== PF3D7_1237600 (Periodic tryptophan protein 1, putative), Plasmodium falciparum [A0A144A0C0] ==

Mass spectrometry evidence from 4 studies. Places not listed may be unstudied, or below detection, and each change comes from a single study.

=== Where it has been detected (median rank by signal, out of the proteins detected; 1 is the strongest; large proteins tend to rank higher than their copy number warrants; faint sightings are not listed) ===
gametocytes  no. 830 of 3300 (2 studies, 460 to 1200)
cultured cells  no. 1300 of 3800 (2 studies, 970 to 1600)
asexual blood stage (Plasmodium falciparum with Homo sapiens)  no. 1900 of 5900 (1 study)

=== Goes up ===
Plasmodium falciparum parasites in cultured human red blood cells, whole cell lysate; GID2 knockout vs wild type: 2.4x (n=5)

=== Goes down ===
asexual blood-stage Plasmodium falciparum 3D7 RBX1-HA DiCre parasites; rapamycin-induced RBX1 knockout vs DMSO, harvested at 44 h: 1.7x (n=5)